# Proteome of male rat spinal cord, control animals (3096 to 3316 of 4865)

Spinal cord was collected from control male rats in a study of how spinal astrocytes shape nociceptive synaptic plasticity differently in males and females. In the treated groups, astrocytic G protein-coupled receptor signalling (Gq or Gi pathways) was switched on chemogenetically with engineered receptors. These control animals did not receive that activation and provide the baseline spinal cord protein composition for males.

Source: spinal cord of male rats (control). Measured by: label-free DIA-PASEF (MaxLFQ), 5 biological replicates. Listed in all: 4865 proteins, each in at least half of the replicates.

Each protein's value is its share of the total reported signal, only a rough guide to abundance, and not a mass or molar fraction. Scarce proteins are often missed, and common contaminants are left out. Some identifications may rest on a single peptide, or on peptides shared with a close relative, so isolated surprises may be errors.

- Txndc15 – Thioredoxin domain-containing protein 15 [Q5BJT4] [22 ppm]
- Niban2 – Protein Niban 2 [B4F7E8] [22 ppm]
- Csrp2 – Cysteine and glycine-rich protein 2 [Q62908] [22 ppm]
- Arl5a – ADP-ribosylation factor-like protein 5A [P51646] [22 ppm]
- Kcnj3 – G protein-activated inward rectifier potassium channel 1 [P63251] [22 ppm]
- Snx15 – Sorting nexin-15 [Q4V896] [22 ppm]
- Bzw2 – eIF5-mimic protein 1 [Q9WTT7] [22 ppm]
- Cspg5 – Chondroitin sulfate proteoglycan 5 [Q9ERQ6] [22 ppm]
- Mtrf1l – Peptide chain release factor 1-like, mitochondrial [Q4V7E5] [22 ppm]
- Dlgap2 – Disks large-associated protein 2 [P97837] [22 ppm]
- Grin2b – Glutamate receptor ionotropic, NMDA 2B [Q00960] [22 ppm]
- Adcyap1r1 – Pituitary adenylate cyclase-activating polypeptide type I receptor [P32215] [22 ppm]
- Cnksr2 – Connector enhancer of kinase suppressor of ras 2 [Q9Z1T4] [22 ppm]
- Abcc1 – Multidrug resistance-associated protein 1 [Q8CG09] [22 ppm]
- Ythdc1 – YTH domain-containing protein 1 [Q9QY02] [22 ppm]
- Spag1 – Sperm-associated antigen 1 [Q5U2X2] [22 ppm]
- Prrc1 – Protein PRRC1 [Q3T1I4] [22 ppm]
- Hrh1 – Histamine H1 receptor [P31390] [22 ppm]
- Timm17a – Mitochondrial import inner membrane translocase subunit Tim17-A [O35092] [22 ppm]
- Kcnb2 – Potassium voltage-gated channel subfamily B member 2 [Q63099] [22 ppm]
- Fbxo30 – F-box only protein 30 [Q5XI67] [22 ppm]
- Rbm3 – RNA-binding protein 3 [Q925G0] [22 ppm]
- Entpd1 – Ectonucleoside triphosphate diphosphohydrolase 1 [P97687] [22 ppm]
- Tor1aip2 – Torsin-1A-interacting protein 2 [Q6P752] [22 ppm]
- Rsrc2 – Arginine/serine-rich coiled-coil protein 2 [Q5PQR4] [22 ppm]
- Mrps31 – Small ribosomal subunit protein mS31 [B0BN56] [22 ppm]
- Prkaa2 – 5'-AMP-activated protein kinase catalytic subunit alpha-2 [Q09137] [22 ppm]
- Pals1 – Protein PALS1 [B4F7E7] [22 ppm]
- Nubp2 – Cytosolic Fe-S cluster assembly factor NUBP2 [Q68FS1] [22 ppm]
- Tmem19 – Transmembrane protein 19 [Q6P726] [22 ppm]
- Ilkap – Integrin-linked kinase-associated serine/threonine phosphatase 2C [Q9Z1Z6] [22 ppm]
- Pef1 – Peflin [Q641Z8] [22 ppm]
- Slc33a1 – Acetyl-coenzyme A transporter 1 [Q6AYY8] [22 ppm]
- Ppp4r1 – Serine/threonine-protein phosphatase 4 regulatory subunit 1 [Q8VI02] [22 ppm]
- Tpcn1 – Two pore calcium channel protein 1 [Q9WTN5] [22 ppm]
- Nasp – Nuclear autoantigenic sperm protein [Q66HD3] [22 ppm]
- Scn3a – Sodium channel protein type 3 subunit alpha [P08104] [22 ppm]
- Snapin – SNARE-associated protein Snapin [P60192] [22 ppm]
- Ferry3 – FERRY endosomal RAB5 effector complex subunit 3 [D4A770] [22 ppm]
- Dapk3 – Death-associated protein kinase 3 [O88764] [22 ppm]
- Kcna6 – Potassium voltage-gated channel subfamily A member 6 [P17659] [22 ppm]
- Wrnip1 – ATPase WRNIP1 [Q8CG07] [22 ppm]
- Dnajc2 – DnaJ homolog subfamily C member 2 [Q7TQ20] [21 ppm]
- Mtr – Methionine synthase [Q9Z2Q4] [21 ppm]
- Slc25a29 – Mitochondrial basic amino acids transporter [Q5HZE0] [21 ppm]
- Hsbp1 – Heat shock factor-binding protein 1 [Q8K3X8] [21 ppm]
- Tmem126b – Complex I assembly factor TMEM126B, mitochondrial [B2RZD2] [21 ppm]
- Spon1 – Spondin-1 [P35446] [21 ppm]
- Acss3 – Acyl-CoA synthetase short-chain family member 3, mitochondrial [A0A0G2K047] [21 ppm]
- Qrsl1 – Glutamyl-tRNA(Gln) amidotransferase subunit A, mitochondrial [Q5FWT5] [21 ppm]
- Parl – Presenilin-associated rhomboid-like protein, mitochondrial [Q3B8P0] [21 ppm]
- Abcb6 – ATP-binding cassette sub-family B member 6 [O70595] [21 ppm]
- Brinp1 – BMP/retinoic acid-inducible neural-specific protein 1 [Q925T8] [21 ppm]
- Noct – Nocturnin [Q9ET55] [21 ppm]
- Mettl26 – Methyltransferase-like 26 [Q497C3] [21 ppm]
- Cdk9 – Cyclin-dependent kinase 9 [Q641Z4] [21 ppm]
- Fads1 – Acyl-CoA (8-3)-desaturase [Q920R3] [21 ppm]
- Ttr – Transthyretin [P02767] [21 ppm]
- Gfm2 – Ribosome-releasing factor 2, mitochondrial [Q5BJP6] [21 ppm]
- Pnck – Calcium/calmodulin-dependent protein kinase type 1B [O70150] [21 ppm]
- Egln1 – Egl nine homolog 1 [P59722] [21 ppm]
- Tmem97 – Sigma intracellular receptor 2 [Q5U3Y7] [21 ppm]
- Zfyve21 – Zinc finger FYVE domain-containing protein 21 [D3ZVP7] [21 ppm]
- Sptlc1 – Serine palmitoyltransferase 1 [D4A2H2] [21 ppm]
- Pdzrn3 – E3 ubiquitin-protein ligase PDZRN3 [P68907] [21 ppm]
- Mrgpre – Mas-related G-protein coupled receptor member E [Q7TN40] [21 ppm]
- Lima1 – LIM domain and actin-binding protein 1 [F1LR10] [21 ppm]
- Mgat2 – Alpha-1,6-mannosyl-glycoprotein 2-beta-N-acetylglucosaminyltransferase [Q09326] [21 ppm]
- Arhgap27 – Rho GTPase-activating protein 27 [Q6TLK4] [21 ppm]
- Tfb1m – Dimethyladenosine transferase 1, mitochondrial [Q811P6] [21 ppm]
- Jpt1 – Jupiter microtubule associated homolog 1 [Q6AXU6] [21 ppm]
- Cxadr – Coxsackievirus and adenovirus receptor homolog [Q9R066] [21 ppm]
- Mapkap1 – Target of rapamycin complex 2 subunit MAPKAP1 [Q6AYF1] [21 ppm]
- Cyp7b1 – 25-hydroxycholesterol 7-alpha-hydroxylase [Q63688] [21 ppm]
- Shank3 – SH3 and multiple ankyrin repeat domains protein 3 [Q9JLU4] [21 ppm]
- Crtc1 – CREB-regulated transcription coactivator 1 [Q157S1] [21 ppm]
- Cnnm4 – Metal transporter CNNM4 [P0C588] [21 ppm]
- Grik1/Grik2/Grik3 – Glutamate receptor ionotropic, kainate 1 [P22756] [21 ppm]
- Lyrm9 – LYR motif-containing protein 9 [B2RZD7] [21 ppm]
- Gpam – Glycerol-3-phosphate acyltransferase 1, mitochondrial [P97564] [21 ppm]
- Spg21 – Maspardin [Q5XIC4] [21 ppm]
- F11r – Junctional adhesion molecule A [Q9JHY1] [21 ppm]
- Dph2 – 2-(3-amino-3-carboxypropyl)histidine synthase subunit 2 [Q568Y2] [21 ppm]
- Galk2 – N-acetylgalactosamine kinase [Q5XIG6] [21 ppm]
- Grk5 – G protein-coupled receptor kinase 5 [Q62833] [21 ppm]
- Nacc1 – Nucleus accumbens-associated protein 1 [O35260] [21 ppm]
- Begain – Brain-enriched guanylate kinase-associated protein [O88881] [21 ppm]
- Mpp7 – MAGUK p55 subfamily member 7 [Q5U2Y3] [21 ppm]
- Kcna3 – Potassium voltage-gated channel subfamily A member 3 [P15384] [21 ppm]
- Epm2a – Laforin [Q91XQ2] [21 ppm]
- Ssu72 – RNA polymerase II subunit A C-terminal domain phosphatase SSU72 [Q4KLK9] [21 ppm]
- Jak2 – Tyrosine-protein kinase JAK2 [Q62689] [21 ppm]
- Epha6/Epha7/Ephb1 – Ephrin type-A receptor 6 [P54758] [21 ppm]
- Prr3 – Proline-rich protein 3 [Q6MG07] [21 ppm]
- Cryab – Alpha-crystallin B chain [P23928] [21 ppm]
- Sart1 – U4/U6.U5 tri-snRNP-associated protein 1 [Q5XIW8] [21 ppm]
- Elovl5 – Very long chain fatty acid elongase 5 [Q920L7] [21 ppm]
- Dnajc17 – DnaJ homolog subfamily C member 17 [D3ZSC8] [21 ppm]
- Tbl3 – Transducin beta-like protein 3 [Q5U2W5] [21 ppm]
- Ncoa2 – Nuclear receptor coactivator 2 [Q9WUI9] [20 ppm]
- Ca3 – Carbonic anhydrase 3 [P14141] [20 ppm]
- Zc3h18 – Zinc finger CCCH domain-containing protein 18 [Q6TQE1] [20 ppm]
- Golim4 – Golgi integral membrane protein 4 [Q5BJK8] [20 ppm]
- Tmem186 – Transmembrane protein 186 [Q4KLZ1] [20 ppm]
- Abcc5 – ATP-binding cassette sub-family C member 5 [Q9QYM0] [20 ppm]
- Slc35e1 – Solute carrier family 35 member E1 [P0C6B1] [20 ppm]
- Map2k7 – Dual specificity mitogen-activated protein kinase kinase 7 [Q4KSH7] [20 ppm]
- C1qc – Complement C1q subcomponent subunit C [P31722] [20 ppm]
- Jakmip1 – Janus kinase and microtubule-interacting protein 1 [Q3SWS9] [20 ppm]
- Cfap418 – Cilia- and flagella-associated protein 418 [Q6AY71] [20 ppm]
- Acsl5 – Long-chain-fatty-acid--CoA ligase 5 [O88813] [20 ppm]
- Gpx3 – Glutathione peroxidase 3 [P23764] [20 ppm]
- Crppa – D-ribitol-5-phosphate cytidylyltransferase [Q5S6T3] [20 ppm]
- Znf830 – Zinc finger protein 830 [Q3MHS2] [20 ppm]
- Retreg1 – Reticulophagy regulator 1 [Q5FVM3] [20 ppm]
- Chm – Rab proteins geranylgeranyltransferase component A 1 [P37727] [20 ppm]
- Tmem120a – Transmembrane protein 120A [Q5HZE2] [20 ppm]
- Il6st – Interleukin-6 receptor subunit beta [P40190] [20 ppm]
- Sh2b1 – SH2B adapter protein 1 [Q62985] [20 ppm]
- Slc29a2 – Equilibrative nucleoside transporter 2 [O54699] [20 ppm]
- Usp19 – Ubiquitin carboxyl-terminal hydrolase 19 [Q6J1Y9] [20 ppm]
- Yipf4 – Protein YIPF4 [Q5M7T4] [20 ppm]
- Ttc5 – Tetratricopeptide repeat protein 5 [Q5BK48] [20 ppm]
- Slc6a6 – Sodium- and chloride-dependent taurine transporter [P31643] [20 ppm]
- As3mt – Arsenite methyltransferase [Q8VHT6] [20 ppm]
- Ankrd34a – Ankyrin repeat domain-containing protein 34A [Q5BJT1] [20 ppm]
- Smyd2 – N-lysine methyltransferase SMYD2 [Q7M6Z3] [20 ppm]
- Ctu2 – Cytoplasmic tRNA 2-thiolation protein 2 [Q3B7U4] [20 ppm]
- Mt-atp6 – ATP synthase F(0) complex subunit a [P05504] [20 ppm]
- Rab27a – Ras-related protein Rab-27A [P23640] [20 ppm]
- Yipf3 – Protein YIPF3 [Q6TUD4] [20 ppm]
- Csdc2 – Cold shock domain-containing protein C2 [Q63430] [20 ppm]
- Mrpl11 – Large ribosomal subunit protein uL11m [Q5XIE3] [20 ppm]
- Scn7a – Sodium channel protein type 7 subunit alpha [F1LQQ7] [20 ppm]
- Nme7 – Nucleoside diphosphate kinase homolog 7 [Q9QXL7] [20 ppm]
- Megf8 – Multiple epidermal growth factor-like domains protein 8 [Q9QYP0] [20 ppm]
- Fastkd2 – FAST kinase domain-containing protein 2, mitochondrial [Q5M7V7] [20 ppm]
- Map4k3 – Mitogen-activated protein kinase kinase kinase kinase 3 [Q924I2] [20 ppm]
- Rcan1 – Calcipressin-1 [Q6IN33] [20 ppm]
- Cul7 – Cullin-7 [D3ZEF4] [20 ppm]
- Gls2 – Glutaminase liver isoform, mitochondrial [P28492] [20 ppm]
- Cbr3 – Carbonyl reductase [NADPH] 3 [B2GV72] [20 ppm]
- Cyth2 – Cytohesin-2 [P63035] [20 ppm]
- Creb1 – Cyclic AMP-responsive element-binding protein 1 [P15337] [20 ppm]
- Faim – Fas apoptotic inhibitory molecule 1 [Q8R5H8] [20 ppm]
- Fer – Tyrosine-protein kinase Fer [P09760] [20 ppm]
- Cacng4 – Voltage-dependent calcium channel gamma-4 subunit [Q8VHW9] [20 ppm]
- C1qa – Complement C1q subcomponent subunit A [P31720] [20 ppm]
- Slc25a42 – Mitochondrial coenzyme A transporter SLC25A42 [P0C546] [20 ppm]
- Slc22a4 – Solute carrier family 22 member 4 [Q9R141] [20 ppm]
- Cacng3 – Voltage-dependent calcium channel gamma-3 subunit [Q8VHX0] [20 ppm]
- Rims3 – Regulating synaptic membrane exocytosis protein 3 [Q9JIR3] [20 ppm]
- Pck1 – Phosphoenolpyruvate carboxykinase, cytosolic [GTP] [P07379] [20 ppm]
- Decr2 – Peroxisomal 2,4-dienoyl-CoA reductase [(3E)-enoyl-CoA-producing] [Q9Z2M4] [20 ppm]
- Drp2 – Dystrophin-related protein 2 [Q9EPA0] [20 ppm]
- Dym – Dymeclin [B4F766] [20 ppm]
- Thoc1 – THO complex subunit 1 [P59924] [20 ppm]
- Acvr1 – Activin receptor type-1 [P80201] [20 ppm]
- Plod3 – Multifunctional procollagen lysine hydroxylase and glycosyltransferase LH3 [Q5U367] [20 ppm]
- Adra2a – Alpha-2A adrenergic receptor [P22909] [19 ppm]
- Cacnb2/Cacnb3/Cacnb4 – Voltage-dependent L-type calcium channel subunit beta-2 [Q8VGC3] [19 ppm]
- Gtf2h2 – General transcription factor IIH subunit 2 [A0JN27] [19 ppm]
- Tmem255a – Transmembrane protein 255A [Q7TMP6] [19 ppm]
- Glra3 – Glycine receptor subunit alpha-3 [P24524] [19 ppm]
- Pxk – PX domain-containing protein kinase-like protein [Q4FZZ1] [19 ppm]
- Trip12 – E3 ubiquitin-protein ligase TRIP12 [F1LP64] [19 ppm]
- Pcna – Proliferating cell nuclear antigen [P04961] [19 ppm]
- Tinagl1 – Tubulointerstitial nephritis antigen-like [Q9EQT5] [19 ppm]
- Grin3a – Glutamate receptor ionotropic, NMDA 3A [Q9R1M7] [19 ppm]
- Prkd1 – Serine/threonine-protein kinase D1 [Q9WTQ1] [19 ppm]
- Thg1l – Probable tRNA(His) guanylyltransferase [Q5M965] [19 ppm]
- Nat8b/Nat8f1 – N-acetyltransferase 8B [Q9JIY6] [19 ppm]
- Edf1 – Endothelial differentiation-related factor 1 [P69736] [19 ppm]
- Rnf181 – E3 ubiquitin-protein ligase RNF181 [Q6AXU4] [19 ppm]
- Poglut3 – Protein O-glucosyltransferase 3 [Q566E5] [19 ppm]
- Cnot10 – CCR4-NOT transcription complex subunit 10 [Q5XIA4] [19 ppm]
- Ap4m1 – AP-4 complex subunit mu-1 [Q2PWT8] [19 ppm]
- Rnaseh2a – Ribonuclease H2 subunit A [Q5U209] [19 ppm]
- Tsc1 – Hamartin [Q9Z136] [19 ppm]
- Hsd11b1 – 11-beta-hydroxysteroid dehydrogenase 1 [P16232] [19 ppm]
- Frmd8 – FERM domain-containing protein 8 [Q5U2R3] [19 ppm]
- Coq2 – 4-hydroxybenzoate polyprenyltransferase, mitochondrial [Q499N4] [19 ppm]
- Rpa2 – Replication protein A 32 kDa subunit [Q63528] [19 ppm]
- Sdc4 – Syndecan-4 [P34901] [19 ppm]
- Pak5 – Serine/threonine-protein kinase PAK 5 [D4A280] [19 ppm]
- Pqbp1 – Polyglutamine-binding protein 1 [Q6PCT5] [19 ppm]
- Galnt1 – Polypeptide N-acetylgalactosaminyltransferase 1 [Q10473] [19 ppm]
- Ada – Adenosine deaminase [Q920P6] [19 ppm]
- Pggt1b – Geranylgeranyl transferase type-1 subunit beta [P53610] [19 ppm]
- Abcg2 – Broad substrate specificity ATP-binding cassette transporter ABCG2 [Q80W57] [19 ppm]
- Lrfn1 – Leucine-rich repeat and fibronectin type III domain-containing protein 1 [P0C7J6] [19 ppm]
- Cdc73 – Parafibromin [Q4V8C8] [19 ppm]
- Fhip1b – FHF complex subunit HOOK-interacting protein 1B [Q66H54] [19 ppm]
- Cuta – Protein CutA [Q6MGD0] [19 ppm]
- Adcy6 – Adenylate cyclase type 6 [Q03343] [19 ppm]
- Stat5b – Signal transducer and activator of transcription 5B [P52632] [19 ppm]
- Pigu – GPI-anchor transamidase component PIGU [Q8CHJ1] [19 ppm]
- Osgepl1 – tRNA N6-adenosine threonylcarbamoyltransferase, mitochondrial [Q4V7F3] [19 ppm]
- Tmem254 – Transmembrane protein 254 [Q5U220] [19 ppm]
- Sema4f – Semaphorin-4F [Q9Z143] [19 ppm]
- Mpped2 – Metallophosphoesterase MPPED2 [B1WBP0] [19 ppm]
- Mvb12a – Multivesicular body subunit 12A [Q6P777] [19 ppm]
- Ttl – Tubulin--tyrosine ligase [Q9QXJ0] [19 ppm]
- Spns1 – Protein spinster homolog 1 [Q2YDU8] [19 ppm]
- Optn – Optineurin [Q8R5M4] [19 ppm]
- Hspa14 – Heat shock 70 kDa protein 14 [Q6AYB4] [19 ppm]
- Unc13b/Unc13c – Protein unc-13 homolog B [Q62769] [19 ppm]
- Vezt – Vezatin [Q5XI52] [19 ppm]
- Dcaf11 – DDB1- and CUL4-associated factor 11 [Q5M9G8] [19 ppm]
- Cptp – Ceramide-1-phosphate transfer protein [Q5XIS2] [19 ppm]
- Ogfrl1 – Opioid growth factor receptor-like protein 1 [Q4KLH3] [19 ppm]
- Ngfr – Tumor necrosis factor receptor superfamily member 16 [P07174] [19 ppm]
- Dus3l – tRNA-dihydrouridine(47) synthase [NAD(P)(+)]-like [Q3KRC5] [19 ppm]
- Synpo – Synaptopodin [Q9Z327] [19 ppm]
- Pcsk1 – Neuroendocrine convertase 1 [P28840] [19 ppm]
- Lrrn1 – Leucine-rich repeat neuronal protein 1 [Q32Q07] [19 ppm]
- Trip10 – Cdc42-interacting protein 4 [P97531] [19 ppm]
- Mt-atp8 – ATP synthase F(0) complex subunit 8 [P11608] [19 ppm]
- Neu1 – Sialidase-1 [Q99PW3] [19 ppm]
- Senp7 – Sentrin-specific protease 7 [D3ZF42] [19 ppm]
- Cand2 – Cullin-associated NEDD8-dissociated protein 2 [Q9R0L4] [18 ppm]